## Aminopyrimidine aminohydrolase (tenA) in Bacillus subtilis

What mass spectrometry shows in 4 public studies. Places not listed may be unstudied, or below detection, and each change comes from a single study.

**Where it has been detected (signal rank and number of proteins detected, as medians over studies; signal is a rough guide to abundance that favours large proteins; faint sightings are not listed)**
* spores and germinating cells | rank 800 of 1500 (1 study)

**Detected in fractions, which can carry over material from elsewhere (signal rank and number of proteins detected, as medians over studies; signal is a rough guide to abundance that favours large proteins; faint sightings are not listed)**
* cultured cells, cytosol | rank 85 of 1100 (1 study)

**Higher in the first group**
* 20 h vs 8 h of biofilm growth, in pellicle biofilm of Bacillus subtilis NCIB 3610: 8.5× (n=3)
* 32 h vs 8 h of biofilm growth, in pellicle biofilm of Bacillus subtilis NCIB 3610: 21× (n=3)

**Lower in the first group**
* 1 mM diamide for 1 h vs untreated control, in cytosolic proteins of Bacillus subtilis 168 trp+ grown in Belitsky minimal medium: 1.7× (n=3)
* 3% ethanol (60 min) vs untreated, in stressosome deletion strain, in Bacillus subtilis PY79 cells with clean deletion of rsbRA-rsbS and all other stressosome components: quantified only in Deletion untreated (n=3)